# 8-Hydroxyquinoline

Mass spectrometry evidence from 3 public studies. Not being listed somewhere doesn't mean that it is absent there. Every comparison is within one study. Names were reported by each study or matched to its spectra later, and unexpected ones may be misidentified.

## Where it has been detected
fruit (Eriobotrya japonica): 1 study
feces (Mus musculus): 1 study
feces (Mus musculus with Bacteroides thetaiotaomicron with Collinsella aerofaciens with Eubacterium rectale with Parabacteroides distasonis with Edwardsiella tarda): 1 study
urine (Mus musculus with Anaerostipes sp.): 1 study
urine (Mus musculus with Citrobacter portucalensis): 1 study
blood serum (Mus musculus): 1 study